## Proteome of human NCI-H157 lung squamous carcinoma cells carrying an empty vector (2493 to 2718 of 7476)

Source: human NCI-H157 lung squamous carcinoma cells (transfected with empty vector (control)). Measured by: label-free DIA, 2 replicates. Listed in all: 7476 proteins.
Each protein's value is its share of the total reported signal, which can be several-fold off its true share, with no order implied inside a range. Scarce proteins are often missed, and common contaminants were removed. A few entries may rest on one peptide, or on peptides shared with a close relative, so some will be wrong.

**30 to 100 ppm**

| gene name | name |
| --- | --- |
| ABCB7 | Iron-sulfur clusters transporter ABCB7, mitochondrial |
| ABHD11 | sn-1-specific diacylglycerol lipase ABHD11 |
| ADISSP | Adipose-secreted signaling protein |
| AFG2A | ATPase family gene 2 protein homolog A |
| AGL | Glycogen debranching enzyme |
| AGO2 | Protein argonaute-2 |
| AGTRAP | Type-1 angiotensin II receptor-associated protein |
| AMACR | Alpha-methylacyl-CoA racemase |
| AP3D1 | AP-3 complex subunit delta-1 |
| ARFIP1 | Arfaptin-1 |
| ARPP19 | cAMP-regulated phosphoprotein 19 |
| ATPAF1 | ATP synthase mitochondrial F1 complex assembly factor 1 |
| BCAR3 | Breast cancer anti-estrogen resistance protein 3 |
| BRD4 | Bromodomain-containing protein 4 |
| C12orf57 | Protein C10 |
| C2orf49 | Ashwin |
| C3 | Complement C3 |
| C8orf33 | UPF0488 protein C8orf33 |
| CARMIL1 | F-actin-uncapping protein LRRC16A |
| CASP8 | Caspase-8 |
| CCDC22 | Coiled-coil domain-containing protein 22 |
| CD81 | CD81 antigen |
| CDC34 | Ubiquitin-conjugating enzyme E2 R1 |
| CDK5RAP3 | CDK5 regulatory subunit-associated protein 3 |
| CES1 | Liver carboxylesterase 1 |
| CFL2 | Cofilin-2 |
| CHAMP1 | Chromosome alignment-maintaining phosphoprotein 1 |
| CHML | Rab proteins geranylgeranyltransferase component A 2 |
| CHMP7 | Charged multivesicular body protein 7 |
| CLIP1 | CAP-Gly domain-containing linker protein 1 |
| CMAS | N-acylneuraminate cytidylyltransferase |
| CNIH4 | Protein cornichon homolog 4 |
| COG7 | Conserved oligomeric Golgi complex subunit 7 |
| COPG2 | Coatomer subunit gamma-2 |
| COPS8 | COP9 signalosome complex subunit 8 |
| CPSF2 | Cleavage and polyadenylation specificity factor subunit 2 |
| CSNK1G1 | Casein kinase I isoform gamma-1 |
| CSTF3 | Cleavage stimulation factor subunit 3 |
| CTBP2 | C-terminal-binding protein 2 |
| CTSA | Lysosomal protective protein |
| CTSC | Dipeptidyl peptidase 1 |
| CYBA | Cytochrome b-245 light chain |
| DAP | Death-associated protein 1 |
| DBR1 | Lariat debranching enzyme |
| DCK | Deoxycytidine kinase |
| DCTN1 | Dynactin subunit 1 |
| DDX24 | ATP-dependent RNA helicase DDX24 |
| DENND10 | DENN domain-containing protein 10 |
| DMD | Dystrophin |
| DPH5 | Diphthine methyl ester synthase |
| DPY30 | Protein dpy-30 homolog |
| DRG2 | Developmentally-regulated GTP-binding protein 2 |
| DUS3L | tRNA-dihydrouridine(47) synthase [NAD(P)(+)]-like |
| EDC3 | Enhancer of mRNA-decapping protein 3 |
| EEA1 | Early endosome antigen 1 |
| EIF2D | Eukaryotic translation initiation factor 2D |
| ELOVL5 | Very long chain fatty acid elongase 5 |
| EMC1 | ER membrane protein complex subunit 1 |
| ESYT2 | Extended synaptotagmin-2 |
| FDXR | NADPH:adrenodoxin oxidoreductase, mitochondrial |
| FGF2 | Fibroblast growth factor 2 |
| FHOD1 | FH1/FH2 domain-containing protein 1 |
| FKBP14 | Peptidyl-prolyl cis-trans isomerase FKBP14 |
| FNTA | Protein farnesyltransferase/geranylgeranyltransferase type-1 subunit alpha |
| GALNT7 | N-acetylgalactosaminyltransferase 7 |
| GBF1 | Golgi-specific brefeldin A-resistance guanine nucleotide exchange factor 1 |
| GET4 | Golgi to ER traffic protein 4 homolog |
| GMNN | Geminin |
| GMPPA | Mannose-1-phosphate guanylyltransferase regulatory subunit alpha |
| GNL2 | Nucleolar GTP-binding protein 2 |
| GOPC | Golgi-associated PDZ and coiled-coil motif-containing protein |
| GPD1L | Glycerol-3-phosphate dehydrogenase 1-like protein |
| GSK3B | Glycogen synthase kinase-3 beta |
| GTF2B | Transcription initiation factor IIB |
| GTF3C4 | General transcription factor 3C polypeptide 4 |
| GUK1 | Guanylate kinase |
| HDGFL2 | Hepatoma-derived growth factor-related protein 2 |
| HDHD5 | Haloacid dehalogenase-like hydrolase domain-containing 5 |
| HMOX1 | Heme oxygenase 1 |
| IER3IP1 | Immediate early response 3-interacting protein 1 |
| IK | Protein Red |
| INF2 | Inverted formin-2 |
| IPO11 | Importin-11 |
| ITGA3 | Integrin alpha-3 |
| KCT2 | Keratinocyte-associated transmembrane protein 2 |
| KLC2 | Kinesin light chain 2 |
| LAMTOR2 | Ragulator complex protein LAMTOR2 |
| LARS2 | Leucine--tRNA ligase, mitochondrial |
| LPCAT3 | Lysophospholipid acyltransferase 5 |
| LSM4 | U6 snRNA-associated Sm-like protein LSm4 |
| LSS | Lanosterol synthase |
| LXN | Latexin |
| LYPLA2 | Acyl-protein thioesterase 2 |
| MAD1L1 | Mitotic spindle assembly checkpoint protein MAD1 |
| MAP7 | Ensconsin |
| MCAM | Cell surface glycoprotein MUC18 |
| ME2 | NAD-dependent malic enzyme, mitochondrial |
| MIEN1 | Migration and invasion enhancer 1 |
| MOB4 | MOB-like protein phocein |
| MORF4L1 | Mortality factor 4-like protein 1 |
| MRPL15 | Large ribosomal subunit protein uL15m |
| MRPL2 | Large ribosomal subunit protein uL2m |
| MRPL9 | Large ribosomal subunit protein bL9m |
| MT-CYB | Cytochrome b |
| MTCH1 | Mitochondrial carrier homolog 1 |
| MTOR | Serine/threonine-protein kinase mTOR |
| NARS2 | Asparaginyl-tRNA synthetase |
| NDUFC2 | NADH dehydrogenase [ubiquinone] 1 subunit C2 |
| NFATC2IP | NFATC2-interacting protein |
| NGDN | Neuroguidin |
| NIF3L1 | NIF3-like protein 1 |
| NIPBL | Nipped-B-like protein |
| NKRF | NF-kappa-B-repressing factor |
| NMI | N-myc-interactor |
| NOA1 | Nitric oxide-associated protein 1 |
| NOL11 | Nucleolar protein 11 |
| NOL7 | U3 small nucleolar RNA-associated protein NOL7 |
| NOP14 | Nucleolar protein 14 |
| NPTN | Neuroplastin |
| NRM | Nurim |
| NSUN5 | 28S rRNA (cytosine-C(5))-methyltransferase |
| NUDT1 | Oxidized purine nucleoside triphosphate hydrolase |
| NUDT16L1 | Tudor-interacting repair regulator protein |
| NUDT2 | Bis(5'-nucleosyl)-tetraphosphatase [asymmetrical] |
| NUP35 | Nucleoporin NUP35 |
| NUP54 | Nucleoporin p54 |
| PARG | Poly(ADP-ribose) glycohydrolase |
| PARN | Poly(A)-specific ribonuclease PARN |
| PCBP3 | Poly(rC)-binding protein 3 |
| PCID2 | PCI domain-containing protein 2 |
| PELP1 | Proline-, glutamic acid- and leucine-rich protein 1 |
| PIP4K2C | Phosphatidylinositol 5-phosphate 4-kinase type-2 gamma |
| PLIN2 | Perilipin-2 |
| PNO1 | RNA-binding protein PNO1 |
| POLA1 | DNA polymerase alpha catalytic subunit |
| POLR1A | DNA-directed RNA polymerase I subunit RPA1 |
| POLR1B | DNA-directed RNA polymerase I subunit RPA2 |
| POLR2C | DNA-directed RNA polymerase II subunit RPB3 |
| POLR2H | DNA-directed RNA polymerases I, II, and III subunit RPABC3 |
| POLR2I | DNA-directed RNA polymerase II subunit RPB9 |
| POLR2J | DNA-directed RNA polymerase II subunit RPB11-a |
| POLR3B | DNA-directed RNA polymerase III subunit RPC2 |
| PPIG | Peptidyl-prolyl cis-trans isomerase G |
| PPP1R7 | Protein phosphatase 1 regulatory subunit 7 |
| PPP1R8 | Nuclear inhibitor of protein phosphatase 1 |
| PPP4R2 | Serine/threonine-protein phosphatase 4 regulatory subunit 2 |
| PPP4R3A | Serine/threonine-protein phosphatase 4 regulatory subunit 3A |
| PRPSAP1 | Phosphoribosyl pyrophosphate synthase-associated protein 1 |
| PTPRF | Receptor-type tyrosine-protein phosphatase F |
| PTPRM | Receptor-type tyrosine-protein phosphatase mu |
| RAB22A | Ras-related protein Rab-22A |
| RAB27B | Ras-related protein Rab-27B |
| RAD18 | E3 ubiquitin-protein ligase RAD18 |
| RANBP3 | Ran-binding protein 3 |
| RANBP9 | Ran-binding protein 9 |
| RASSF8 | Ras association domain-containing protein 8 |
| RBFOX2 | RNA binding protein fox-1 homolog 2 |
| RBIS | Ribosomal biogenesis factor |
| RBM7 | RNA-binding protein 7 |
| RCL1 | RNA 3'-terminal phosphate cyclase-like protein |
| RCN2 | Reticulocalbin-2 |
| RDH13 | Retinol dehydrogenase 13 |
| RIDA | 2-iminobutanoate/2-iminopropanoate deaminase |
| RIF1 | Telomere-associated protein RIF1 |
| RIGI | Antiviral innate immune response receptor RIG-I |
| RIMOC1 | RAB7A-interacting MON1-CCZ1 complex subunit 1 |
| RIPK1 | Receptor-interacting serine/threonine-protein kinase 1 |
| RNF20 | E3 ubiquitin-protein ligase BRE1A |
| RPP30 | Ribonuclease P protein subunit p30 |
| RPS27L | Ribosomal protein eS27-like |
| RPUSD4 | Pseudouridylate synthase RPUSD4, mitochondrial |
| RSU1 | Ras suppressor protein 1 |
| RTCA | RNA 3'-terminal phosphate cyclase |
| RUFY1 | RUN and FYVE domain-containing protein 1 |
| SAAL1 | Protein SAAL1 |
| SACM1L | Phosphatidylinositol-3-phosphatase SAC1 |
| SAMD9 | Sterile alpha motif domain-containing protein 9 |
| SAMHD1 | Deoxynucleoside triphosphate triphosphohydrolase SAMHD1 |
| SELENBP1 | Methanethiol oxidase |
| SENP3 | Sentrin-specific protease 3 |
| SF3B5 | Splicing factor 3B subunit 5 |
| SH3GLB2 | Endophilin-B2 |
| SHC1 | SHC-transforming protein 1 |
| SLC27A4 | Long-chain fatty acid transport protein 4 |
| SLC29A1 | Equilibrative nucleoside transporter 1 |
| SLC38A7 | Sodium-coupled neutral amino acid transporter 7 |
| SLC4A1AP | Kanadaptin |
| SMARCC2 | SWI/SNF complex subunit SMARCC2 |
| SMCHD1 | Structural maintenance of chromosomes flexible hinge domain-containing protein 1 |
| SNX27 | Sorting nexin-27 |
| SNX5 | Sorting nexin-5 |
| SPAG9 | C-Jun-amino-terminal kinase-interacting protein 4 |
| SPATS2 | Spermatogenesis-associated serine-rich protein 2 |
| SPTLC1 | Serine palmitoyltransferase 1 |
| SSU72 | RNA polymerase II subunit A C-terminal domain phosphatase SSU72 |
| STEAP3 | Metalloreductase STEAP3 |
| STXBP3 | Syntaxin-binding protein 3 |
| SYMPK | Symplekin |
| TACC3 | Transforming acidic coiled-coil-containing protein 3 |
| TARS2 | Threonine--tRNA ligase, mitochondrial |
| TBL1XR1 | F-box-like/WD repeat-containing protein TBL1XR1 |
| TEX264 | Testis-expressed protein 264 |
| TFB2M | Dimethyladenosine transferase 2, mitochondrial |
| TMED4 | Transmembrane emp24 domain-containing protein 4 |
| TNFAIP2 | Tumor necrosis factor alpha-induced protein 2 |
| TOR1AIP2 | Torsin-1A-interacting protein 2 |
| TRIM26 | Tripartite motif-containing protein 26 |
| TRIM29 | Tripartite motif-containing protein 29 |
| TRIM33 | E3 ubiquitin-protein ligase TRIM33 |
| UBA6 | Ubiquitin-like modifier-activating enzyme 6 |
| UBE2G1 | Ubiquitin-conjugating enzyme E2 G1 |
| UBE2G2 | Ubiquitin-conjugating enzyme E2 G2 |
| UBFD1 | Ubiquitin domain-containing protein UBFD1 |
| UBL4A | Ubiquitin-like protein 4A |
| UBQLN1 | Ubiquilin-1 |
| UHRF1 | E3 ubiquitin-protein ligase UHRF1 |
| UNC13D | Protein unc-13 homolog D |
| USP8 | Ubiquitin carboxyl-terminal hydrolase 8 |
| UTRN | Utrophin |
| WASF2 | Actin-binding protein WASF2 |
| WDR5 | WD repeat-containing protein 5 |
| WDR75 | WD repeat-containing protein 75 |
| WIZ | Protein Wiz |
| XRN1 | 5'-3' exoribonuclease 1 |
| YME1L1 | ATP-dependent zinc metalloprotease YME1L1 |
| YY1 | Transcriptional repressor protein YY1 |